== Homo sapiens FOSB Protein FosB [P53539] ==

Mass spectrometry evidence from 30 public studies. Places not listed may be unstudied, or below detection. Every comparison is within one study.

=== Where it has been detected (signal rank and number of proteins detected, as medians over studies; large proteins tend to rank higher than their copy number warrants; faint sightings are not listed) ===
- cartilage chondrocytes [rank 1900 of 3100 (1 study)]
- HaCaT cells (Homo sapiens with Human alphaherpesvirus 1) [rank 3700 of 6600 (1 study)]
- hepatocytes [rank 3500 of 5200 (1 study)]
- RKO cells [rank 4000 of 6700 (2 studies, 3300 to 4600)]
- granulosa cells [rank 3800 of 5700 (1 study)]
- HaCaT cells [rank 4600 of 6600 (1 study)]
- Flp-In T-REx 293 cells [rank 5400 of 8300 (1 study)]
- leukemic stem/progenitor cells [rank 5300 of 7800 (1 study)]
- mobilized peripheral blood CD34+ cells [rank 5500 of 8300 (1 study)]
- MCF7 cells [rank 5800 of 8900 (1 study)]

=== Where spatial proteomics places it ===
- nucleus [NCI-H1568 cells, NCI-H1975 cells, NCI-H2009 cells]
- nucleus, including speckles [MCF7 cells, NCI-H322 cells, U251 cells]

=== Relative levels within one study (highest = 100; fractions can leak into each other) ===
- LC4-1 cells 100, KOPN-8 cells 67, TMD5 cells 62, Kasumi-9 cells 33, down to MOLT-14 cells 14

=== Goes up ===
- gemcitabine (20 nM, 24 h) vs untreated — human A375 melanoma cells — 2.2-fold (n=3)
- riboflavin-deficient vs 1 µM riboflavin medium, 96 h — human A375 melanoma cells — 4.8-fold (n=5)
- riboflavin-deficient vs 1 µM riboflavin medium, 144 h — human A375 melanoma cells — 1.6-fold (n=5)
- ancestral SARS-CoV-2 (7 days) vs UV-inactivated ancestral virus — human Calu-3 lung adenocarcinoma cells — 1.5-fold (n=3)
- ancestral SARS-CoV-2 (7 days) vs not infected — human Calu-3 lung adenocarcinoma cells — 1.6-fold (n=3)
- alpha variant SARS-CoV-2 (7 days) vs not infected — human Calu-3 lung adenocarcinoma cells — 1.6-fold (n=3)
- embryoid body differentiation vs undifferentiated stem cells — embryoid bodies differentiated from human HS980 embryonic stem cells vs human HS980 embryonic stem cells — 2.2-fold (n=3)
- hypoxia (1% O2, 1 week) vs normoxia (21% O2) — human HEK293 wild-type cells — quantified only in Hypoxia (n=3)
- doxycycline-induced SPG7 E409Q vs uninduced (DMSO) — human HEK cells with inducible His-tagged SPG7 — 2.3-fold (n=5)
- MG132 vs DMSO in complete medium — human HEK293T cells — 1.5-fold (n=4)
- vaccinia virus 12 h vs 18 h mock — human HFFF-TERT fibroblasts — 1.6-fold (n=3)
- vaccinia virus 18 h vs 18 h mock — human HFFF-TERT fibroblasts — 1.5-fold (n=3)
- MG132 (from 2 h after infection) vs no MG132, in vaccinia virus infection at 12 h — human HFFF-TERT fibroblasts — 1.9-fold (n=3)
- narciclasine (24 h) vs DMSO — human HMC3 microglial cells — 2.3-fold (n=3)
- elesclomol with CuCl2 vs vehicle (DMSO) — human HT-1080 fibrosarcoma cells — 6-fold (n=3)
- 10-fold excess cysteine vs complete medium (24 h) — human K562 cells — 1.6-fold (n=4)
- E14 (1 µM, 18 h) vs DMSO — human MM.1S multiple myeloma cells — 1.8-fold (n=4)
- 500 nM brequinar (7 days) vs DMSO — human PaTu-8902 pancreatic cancer cells — 2.9-fold (n=3)
- 5 uM brequinar (7 days) vs DMSO — human PaTu-8902 pancreatic cancer cells — 5.3-fold (n=3)
- 12 h after enzymatic dissociation vs undissociated monolayer — human induced pluripotent stem cell-derived retinal pigment epithelium monolayers — 1.6-fold (n=3)
- 48 h after enzymatic dissociation vs undissociated monolayer — human induced pluripotent stem cell-derived retinal pigment epithelium monolayers — 2-fold (n=3)
- 10-fold excess cysteine vs complete medium (24 h) — human SKBR3 cells — 2.5-fold (n=3)
- mock electroporation vs untreated (12 h) — human T cells from healthy donors — 20-fold (n=3)

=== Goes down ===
- gemcitabine plus JNK-IN-8 vs gemcitabine alone — human A375 melanoma cells — 2.3-fold (n=3)
- influenza A virus infection (18 h) vs mock — human A549 cells — quantified only in mock (n=3)
- RMC-7977 (168 h) vs DMSO — human PANC-1 pancreatic cancer cells — 8.1-fold (n=3)

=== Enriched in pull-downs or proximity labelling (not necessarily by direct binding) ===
- EYA4-APEX vs cytosolic APEX — APEX proximity-labelling streptavidin pull-downs from human HEK293 cells expressing mu-opioid receptor — 5.1-fold (n=3)

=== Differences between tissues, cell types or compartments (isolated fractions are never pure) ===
- nucleus vs cytosol, resting cells — Homo sapiens CD4+ T cells — 6.6-fold higher (n=3)